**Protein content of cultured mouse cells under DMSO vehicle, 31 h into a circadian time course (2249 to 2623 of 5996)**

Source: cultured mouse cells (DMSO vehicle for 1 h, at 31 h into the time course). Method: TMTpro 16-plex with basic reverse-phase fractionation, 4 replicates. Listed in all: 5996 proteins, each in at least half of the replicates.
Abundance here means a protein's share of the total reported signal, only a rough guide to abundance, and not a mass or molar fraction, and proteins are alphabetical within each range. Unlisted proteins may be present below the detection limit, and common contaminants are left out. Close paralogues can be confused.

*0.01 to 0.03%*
Abat (4-aminobutyrate aminotransferase, mitochondrial)
Abhd12 (Lysophosphatidylserine lipase ABHD12)
Acbd6 (Acyl-CoA-binding domain-containing protein 6)
Actr1a (Alpha-centractin)
Acyp2 (Acylphosphatase-2)
Adgrl2 (Adhesion G protein-coupled receptor L2)
Ahcyl1 (S-adenosylhomocysteine hydrolase-like protein 1)
Ahsa2 (Activator of 90 kDa heat shock protein ATPase homolog 2)
Akap8 (A-kinase anchor protein 8)
Akr1b10 (aldose reductase)
Amacr (Alpha-methylacyl-CoA racemase)
Amdhd2 (N-acetylglucosamine-6-phosphate deacetylase)
Ankrd17 (Ankyrin repeat domain-containing protein 17)
Aox3 (Aldehyde oxidase 3)
Aprt (Adenine phosphoribosyltransferase)
Arid1b (AT-rich interactive domain-containing protein 1B)
Arih1 (E3 ubiquitin-protein ligase ARIH1)
B4galt1 (Beta-1,4-galactosyltransferase 1)
Bag5 (BAG family molecular chaperone regulator 5)
Baiap2 (BAR/IMD domain-containing adapter protein 2)
Baz1a (Bromodomain adjacent to zinc finger domain protein 1A)
Bles03 (UPF0696 protein C11orf68 homolog)
Bnip1 (Vesicle transport protein SEC20)
Ccdc86 (Coiled-coil domain-containing protein 86)
Ccn1 (CCN family member 1)
Cdc42bpg (Serine/threonine-protein kinase MRCK gamma)
Cdk1 (Cyclin-dependent kinase 1)
Cdkn2aip (CDKN2A-interacting protein)
Cep131 (Centrosomal protein of 131 kDa)
Cherp (Calcium homeostasis endoplasmic reticulum protein)
Chlsn (Cholesin)
Chmp2b (Charged multivesicular body protein 2b)
Chuk (Inhibitor of nuclear factor kappa-B kinase subunit alpha)
Comt (Catechol O-methyltransferase)
Comtd1 (Catechol O-methyltransferase domain-containing protein 1)
Cops8 (COP9 signalosome complex subunit 8)
Cpd (Carboxypeptidase D)
Cpsf1 (Cleavage and polyadenylation specificity factor subunit 1)
Cpt1c (Palmitoyl thioesterase CPT1C)
Cr1l (Complement component receptor 1-like protein)
Cryab (Alpha-crystallin B chain)
Ctbp1 (C-terminal-binding protein 1)
Cul4a (Cullin-4A)
Cwf19l1 (CWF19-like protein 1)
Dazap1 (DAZ-associated protein 1)
Dcps (m7GpppX diphosphatase)
Ddr2 (Discoidin domain-containing receptor 2)
Dnttip2 (Deoxynucleotidyltransferase terminal-interacting protein 2)
Dpp7 (Dipeptidyl peptidase 2)
Dusp3 (Dual specificity protein phosphatase 3)
Ecm1 (Extracellular matrix protein 1)
Eif1 (Eukaryotic translation initiation factor 1)
Eif3g (Eukaryotic translation initiation factor 3 subunit G)
Elmo2 (Engulfment and cell motility protein 2)
Elp4 (Elongator complex protein 4)
Epb41l1 (Band 4.1-like protein 1)
Erlec1 (Endoplasmic reticulum lectin 1)
Exosc9 (Exosome complex component RRP45)
F3 (Tissue factor)
Fam120c (Constitutive coactivator of PPAR-gamma-like protein 2)
Fat4 (Protocadherin Fat 4)
Fip1l1 (Pre-mRNA 3'-end-processing factor FIP1)
Fmo1 (Flavin-containing monooxygenase 1)
Frmd8 (FERM domain-containing protein 8)
Gak (Cyclin-G-associated kinase)
Galnt1 (Polypeptide N-acetylgalactosaminyltransferase 1)
Gas1 (Growth arrest-specific protein 1)
Gbe1 (1,4-alpha-glucan-branching enzyme)
Gcdh (Glutaryl-CoA dehydrogenase, mitochondrial)
Gfm2 (Ribosome-releasing factor 2, mitochondrial)
Gigyf2 (GRB10-interacting GYF protein 2)
Gna13 (Guanine nucleotide-binding protein subunit alpha-13)
Gpx4 (Phospholipid hydroperoxide glutathione peroxidase GPX4)
Grhpr (Glyoxylate reductase/hydroxypyruvate reductase)
Gsk3b (Glycogen synthase kinase-3 beta)
Gstk1 (Glutathione S-transferase kappa 1)
H1-1 (Histone H1.1)
Hbs1l (HBS1-like protein)
Heatr6 (HEAT repeat-containing protein 6)
Helz2 (3'-5' exoribonuclease HELZ2)
Herc4 (Probable E3 ubiquitin-protein ligase HERC4)
Hspa14 (Heat shock 70 kDa protein 14)
Igfbp7 (Insulin-like growth factor-binding protein 7)
Igtp (Immunity-related GTPase family M protein 3)
Iigp1 (Interferon-inducible GTPase 1)
Ik (Protein Red)
Kalrn (Kalirin)
Kif21a (Kinesin-like protein KIF21A)
Klc2 (Kinesin light chain 2)
Kpna6 (Importin subunit alpha-7)
Larp4 (La-related protein 4)
Lrrfip2 (Leucine-rich repeat flightless-interacting protein 2)
Lypla2 (Acyl-protein thioesterase 2)
Lyrm4 (LYR motif-containing protein 4)
Mapk3 (Mitogen-activated protein kinase 3)
Mcm3 (DNA replication licensing factor MCM3)
Mfap1b (Microfibrillar-associated protein 1B)
Mfn1 (Mitofusin-1)
Mocs3 (Adenylyltransferase and sulfurtransferase MOCS3)
Mpst (3-mercaptopyruvate sulfurtransferase)
Mrpl1 (Large ribosomal subunit protein uL1m)
Mrpl21 (Large ribosomal subunit protein bL21m)
Mrpl57 (Large ribosomal subunit protein mL63)
Myg1 (MYG1 exonuclease)
Myh14 (Myosin-14)
Nae1 (NEDD8-activating enzyme E1 regulatory subunit)
Napg (Gamma-soluble NSF attachment protein)
Ndufs3 (NADH dehydrogenase [ubiquinone] iron-sulfur protein 3, mitochondrial)
Nif3l1 (NIF3-like protein 1)
Nos1ap (Carboxyl-terminal PDZ ligand of neuronal nitric oxide synthase protein)
Npl (N-acetylneuraminate lyase)
Nup188 (Nucleoporin NUP188)
Ostf1 (Osteoclast-stimulating factor 1)
Paip1 (Polyadenylate-binding protein-interacting protein 1)
Pdlim2 (PDZ and LIM domain protein 2)
Phyhd1 (Phytanoyl-CoA dioxygenase domain-containing protein 1)
Pi4ka (Phosphatidylinositol 4-kinase alpha)
Pkn1 (Serine/threonine-protein kinase N1)
Pld3 (5'-3' exonuclease PLD3)
Poglut1 (Protein O-glucosyltransferase 1)
Ppig (Peptidyl-prolyl cis-trans isomerase G)
Ppp2r5a (Serine/threonine-protein phosphatase 2A 56 kDa regulatory subunit alpha isoform)
Ppt1 (Palmitoyl-protein thioesterase 1)
Prpf4 (U4/U6 small nuclear ribonucleoprotein Prp4)
Psmd10 (26S proteasome non-ATPase regulatory subunit 10)
Pspc1 (Paraspeckle component 1)
Ptcd3 (Small ribosomal subunit protein mS39)
Pter (N-acetyltaurine hydrolase)
Ptrh2 (Peptidyl-tRNA hydrolase 2, mitochondrial)
Pvr (Poliovirus receptor)
Pycr2 (Pyrroline-5-carboxylate reductase 2)
QNG1 (Queuosine 5'-phosphate N-glycosylase/hydrolase)
Rab1b (Ras-related protein Rab-1B)
Rabep2 (Rab GTPase-binding effector protein 2)
Rabggta (Geranylgeranyl transferase type-2 subunit alpha)
Rap1gds1 (Rap1 GTPase-GDP dissociation stimulator 1)
Raver1 (Ribonucleoprotein PTB-binding 1)
Rbbp4 (Histone-binding protein RBBP4)
Rbm3 (RNA-binding protein 3)
Rif1 (Telomere-associated protein RIF1)
Rnf214 (RING finger protein 214)
Rplp1 (Large ribosomal subunit protein P1)
Rprd1b (Regulation of nuclear pre-mRNA domain-containing protein 1B)
Sec61b (Protein transport protein Sec61 subunit beta)
Seh1l (Nucleoporin SEH1)
Selenoo (Protein adenylyltransferase SelO, mitochondrial)
Selenos (Selenoprotein S)
Senp3 (Sentrin-specific protease 3)
Septin8 (Septin-8)
Sidt2 (SID1 transmembrane family member 2)
Sipa1l1 (Signal-induced proliferation-associated 1-like protein 1)
Slc12a7 (Solute carrier family 12 member 7)
Slc39a6 (Zinc transporter ZIP6)
Slc39a7 (Zinc transporter SLC39A7)
Smap1 (Stromal membrane-associated protein 1)
Snap29 (Synaptosomal-associated protein 29)
Soat1 (Sterol O-acyltransferase 1)
Sos1 (Son of sevenless homolog 1)
Spg7 (Mitochondrial inner membrane m-AAA protease component paraplegin)
Sptlc2 (Serine palmitoyltransferase 2)
Src (Proto-oncogene tyrosine-protein kinase Src)
Srsf11 (Serine and arginine-rich splicing factor 11)
Srsf3 (Serine/arginine-rich splicing factor 3)
Stbd1 (Starch-binding domain-containing protein 1)
Sypl1 (Synaptophysin-like protein 1)
Tapbpl (Tapasin-related protein)
Tax1bp1 (Tax1-binding protein 1 homolog)
Tax1bp3 (Tax1-binding protein 3)
Tbl1x (F-box-like/WD repeat-containing protein TBL1X)
Tgtp2 (T-cell-specific guanine nucleotide triphosphate-binding protein 2)
Thoc1 (THO complex subunit 1)
Thumpd1 (THUMP domain-containing protein 1)
Tmco1 (Calcium load-activated calcium channel)
Tmem45a (Transmembrane protein 45A)
Tollip (Toll-interacting protein)
Tra2a (Transformer-2 protein homolog alpha)
Tradd (Tumor necrosis factor receptor type 1-associated DEATH domain protein)
Trappc11 (Trafficking protein particle complex subunit 11)
Trip6 (Thyroid receptor-interacting protein 6)
Tsfm (Elongation factor Ts, mitochondrial)
Ubqln2 (Ubiquilin-2)
Ugt1a6 (UDP-glucuronosyltransferase 1A6)
Urb1 (Nucleolar pre-ribosomal-associated protein 1)
Vamp8 (Vesicle-associated membrane protein 8)
Vps18 (Vacuolar protein sorting-associated protein 18 homolog)
Vps33a (Vacuolar protein sorting-associated protein 33A)
Vta1 (Vacuolar protein sorting-associated protein VTA1 homolog)
Wdr26 (WD repeat-containing protein 26)
Wdr6 (tRNA (34-2'-O)-methyltransferase regulator WDR6)
Xab2 (Pre-mRNA-splicing factor SYF1)
Zdhhc17 (Palmitoyltransferase ZDHHC17)
Zranb2 (Zinc finger Ran-binding domain-containing protein 2)

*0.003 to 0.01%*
Acadm (Medium-chain specific acyl-CoA dehydrogenase, mitochondrial)
Actbl2 (Beta-actin-like protein 2)
Actl6a (Actin-like protein 6A)
Afap1 (Actin filament-associated protein 1)
Ago2 (Protein argonaute-2)
Alkbh5 (RNA demethylase ALKBH5)
Ankrd46 (Ankyrin repeat domain-containing protein 46)
Ano10 (Anoctamin-10)
Armh3 (Armadillo-like helical domain-containing protein 3)
Aspscr1 (Tether containing UBX domain for GLUT4)
Auh (Methylglutaconyl-CoA hydratase, mitochondrial)
Bag6 (Large proline-rich protein BAG6)
Bcl7b (B-cell CLL/lymphoma 7 protein family member B)
Becn1 (Beclin-1)
Bicd1 (Protein bicaudal D homolog 1)
Bmper (BMP-binding endothelial regulator protein)
Bnc1 (Zinc finger protein basonuclin-1)
Bop1 (Ribosome biogenesis protein BOP1)
Btf3l4 (Transcription factor BTF3 homolog 4)
Cab39 (Calcium-binding protein 39)
Camsap1 (Calmodulin-regulated spectrin-associated protein 1)
Capg (Macrophage-capping protein)
Carhsp1 (Calcium-regulated heat stable protein 1)
Cav1 (Caveolin-1)
Celf2 (CUGBP Elav-like family member 2)
Cfdp1 (Craniofacial development protein 1)
Clptm1l (Lipid scramblase CLPTM1L)
Csk (Tyrosine-protein kinase CSK)
Ctdspl2 (CTD small phosphatase-like protein 2)
Ctsl (Procathepsin L)
Cttnbp2nl (CTTNBP2 N-terminal-like protein)
Dbr1 (Lariat debranching enzyme)
Dcakd (Dephospho-CoA kinase domain-containing protein)
Ddx56 (Probable ATP-dependent RNA helicase DDX56)
Dhodh (Dihydroorotate dehydrogenase (quinone), mitochondrial)
Diablo (Diablo IAP-binding mitochondrial protein)
Dut (Deoxyuridine 5'-triphosphate nucleotidohydrolase)
Ech1 (Delta(3,5)-Delta(2,4)-dienoyl-CoA isomerase, mitochondrial)
Efr3a (Protein EFR3 homolog A)
Eif1ax (Eukaryotic translation initiation factor 1A, X-chromosomal)
Eif4e (Eukaryotic translation initiation factor 4E)
Eloa (Elongin-A)
Eloc (Elongin-C)
Emc7 (Endoplasmic reticulum membrane protein complex subunit 7)
Eml2 (Echinoderm microtubule-associated protein-like 2)
Endod1 (Endonuclease domain-containing 1 protein)
Epb41l5 (Band 4.1-like protein 5)
Ephx2 (Bifunctional epoxide hydrolase 2)
Fah (Fumarylacetoacetase)
Fau (Ubiquitin-like FUBI-ribosomal protein eS30 fusion protein)
Fbxo6 (F-box only protein 6)
Foxred1 (FAD-dependent oxidoreductase domain-containing protein 1)
Frmd5 (FERM domain-containing protein 5)
Gabpa (GA-binding protein alpha chain)
Galnt7 (N-acetylgalactosaminyltransferase 7)
Gatad2b (Transcriptional repressor p66-beta)
Gbp6 (Guanylate-binding protein 6)
Ggct (Gamma-glutamylcyclotransferase)
Gmppb (Mannose-1-phosphate guanylyltransferase catalytic subunit beta)
Gpr107 (Protein GPR107)
Gstz1 (Maleylacetoacetate isomerase)
Gtpbp4 (GTP-binding protein 4)
H2-K1 (H-2 class I histocompatibility antigen, K-B alpha chain)
Hdac2 (Histone deacetylase 2)
Heatr5b (HEAT repeat-containing protein 5B)
Hmgb2 (High mobility group protein B2)
Hmgcs1 (Hydroxymethylglutaryl-CoA synthase, cytoplasmic)
Hnrnph1 (Heterogeneous nuclear ribonucleoprotein H)
Hs2st1 (Heparan sulfate 2-O-sulfotransferase 1)
Ifit2 (Interferon-induced protein with tetratricopeptide repeats 2)
Ift172 (Intraflagellar transport protein 172 homolog)
Ift74 (Intraflagellar transport protein 74 homolog)
Inpp5a (Inositol polyphosphate-5-phosphatase A)
Ivns1abp (Influenza virus NS1A-binding protein homolog)
Lbp (Lipopolysaccharide-binding protein)
Ldah (Lipid droplet-associated hydrolase)
Loxl1 (Lysyl oxidase homolog 1)
Lss (Lanosterol synthase)
Luc7l2 (Putative RNA-binding protein Luc7-like 2)
Magi1 (Membrane-associated guanylate kinase, WW and PDZ domain-containing protein 1)
Man1b1 (Endoplasmic reticulum mannosyl-oligosaccharide 1,2-alpha-mannosidase)
Mcm6 (DNA replication licensing factor MCM6)
Mfsd10 (Major facilitator superfamily domain-containing protein 10)
Micall2 (MICAL-like protein 2)
Mob4 (MOB-like protein phocein)
Mpi (Mannose-6-phosphate isomerase)
Mtrex (Exosome RNA helicase MTR4)
Mycbp2 (E3 ubiquitin-protein ligase MYCBP2)
Myl12b (Myosin regulatory light chain 12B)
Myo1e (Unconventional myosin-Ie)
Ndufa7 (NADH dehydrogenase [ubiquinone] 1 alpha subcomplex subunit 7)
Ndufb9 (NADH dehydrogenase [ubiquinone] 1 beta subcomplex subunit 9)
Ndufs2 (NADH dehydrogenase [ubiquinone] iron-sulfur protein 2, mitochondrial)
Nln (Neurolysin, mitochondrial)
Npm3 (Nucleoplasmin-3)
Nt5c3a (Cytosolic 5'-nucleotidase 3A)
Nup37 (Nucleoporin Nup37)
Nvl (Nuclear valosin-containing protein-like)
Oas1a (2'-5'-oligoadenylate synthase 1A)
Optn (Optineurin)
Otud6b (Deubiquitinase OTUD6B)
Oxsm (3-oxoacyl-[acyl-carrier-protein] synthase, mitochondrial)
P3h3 (Prolyl 3-hydroxylase 3)
Pard3 (Partitioning defective 3 homolog)
Parp9 (Protein mono-ADP-ribosyltransferase PARP9)
Paxbp1 (PAX3- and PAX7-binding protein 1)
Pbxip1 (Pre-B-cell leukemia transcription factor-interacting protein 1)
Pdcd6 (Programmed cell death protein 6)
Pdp1 ([Pyruvate dehydrogenase [acetyl-transferring]]-phosphatase 1, mitochondrial)
Pdpr (Pyruvate dehydrogenase phosphatase regulatory subunit, mitochondrial)
Pea15 (Astrocytic phosphoprotein PEA-15)
Pigt (GPI-anchor transamidase component PIGT)
Pin1 (Peptidyl-prolyl cis-trans isomerase NIMA-interacting 1)
Pip4k2b (Phosphatidylinositol 5-phosphate 4-kinase type-2 beta)
Plcg1 (1-phosphatidylinositol 4,5-bisphosphate phosphodiesterase gamma-1)
Plpp3 (Phospholipid phosphatase 3)
Plxna4 (Plexin-A4)
Pmpcb (Mitochondrial-processing peptidase subunit beta)
Polr2j (DNA-directed RNA polymerase II subunit RPB11)
Ppp4r2 (Serine/threonine-protein phosphatase 4 regulatory subunit 2)
Ppp5c (Serine/threonine-protein phosphatase 5)
Prkag1 (5'-AMP-activated protein kinase subunit gamma-1)
Prmt5 (Protein arginine N-methyltransferase 5)
Pros1 (Vitamin K-dependent protein S)
Prpf38a (Pre-mRNA-splicing factor 38A)
Prrc2b (Protein PRRC2B)
Psen1 (Presenilin-1)
Psmb1 (Proteasome subunit beta type-1)
Psme3ip1 (PSME3-interacting protein)
Ptges2 (Prostaglandin E synthase 2)
Ptpn2 (Tyrosine-protein phosphatase non-receptor type 2)
Pwp2 (Periodic tryptophan protein 2 homolog)
Rad23a (UV excision repair protein RAD23 homolog A)
Rbbp6 (E3 ubiquitin-protein ligase RBBP6)
Rbms1 (RNA-binding motif, single-stranded-interacting protein 1)
Rhbdf1 (Inactive rhomboid protein 1)
Rhog (Rho-related GTP-binding protein RhoG)
Ror1 (Inactive tyrosine-protein kinase transmembrane receptor ROR1)
Rpl14 (Large ribosomal subunit protein eL14)
Rpl37 (Large ribosomal subunit protein eL37)
Rprd2 (Regulation of nuclear pre-mRNA domain-containing protein 2)
Rraga (Ras-related GTP-binding protein A)
Saa3 (Serum amyloid A-3 protein)
Sdc1 (Syndecan-1)
Sephs1 (Selenide, water dikinase 1)
Septin10 (Septin-10)
Sh3glb1 (Endophilin-B1)
Shoc2 (Leucine-rich repeat protein SHOC-2)
Sipa1 (Signal-induced proliferation-associated protein 1)
Slc11a2 (Natural resistance-associated macrophage protein 2)
Slc25a51 (Mitochondrial nicotinamide adenine dinucleotide transporter SLC25A51)
Slc7a2 (Cationic amino acid transporter 2)
Slco2a1 (Solute carrier organic anion transporter family member 2A1)
Slmap (Sarcolemmal membrane-associated protein)
Smg8 (Nonsense-mediated mRNA decay factor SMG8)
Smu1 (WD40 repeat-containing protein SMU1)
Snapin (SNARE-associated protein Snapin)
Snrpb2 (U2 small nuclear ribonucleoprotein B'')
Sorbs1 (Sorbin and SH3 domain-containing protein 1)
Spg21 (Maspardin)
Srebf2 (Sterol regulatory element-binding protein 2)
Ss18 (Protein SSXT)
Ssr2 (Translocon-associated protein subunit beta)
Stat5b (Signal transducer and activator of transcription 5B)
Stk39 (STE20/SPS1-related proline-alanine-rich protein kinase)
Strn (Striatin)
Tbc1d13 (TBC1 domain family member 13)
Tbc1d2b (TBC1 domain family member 2B)
Tbl3 (Transducin beta-like protein 3)
Tdrd7 (Tudor domain-containing protein 7)
Timm13 (Mitochondrial import inner membrane translocase subunit Tim13)
Timm9 (Mitochondrial import inner membrane translocase subunit Tim9)
Tmem165 (Putative divalent cation/proton antiporter TMEM165)
Tmsb4x (Thymosin beta-4)
Tomm5 (Mitochondrial import receptor subunit TOM5 homolog)
Tsn (Translin)
Tubb4b (Tubulin beta-4B chain)
Tusc3 (Dolichyl-diphosphooligosaccharide--protein glycosyltransferase subunit TUSC3)
Ube2m (NEDD8-conjugating enzyme Ubc12)
Ubqln1 (Ubiquilin-1)
Umps (Uridine 5'-monophosphate synthase)
Vasp (Vasodilator-stimulated phosphoprotein)
Zw10 (Centromere/kinetochore protein zw10 homolog)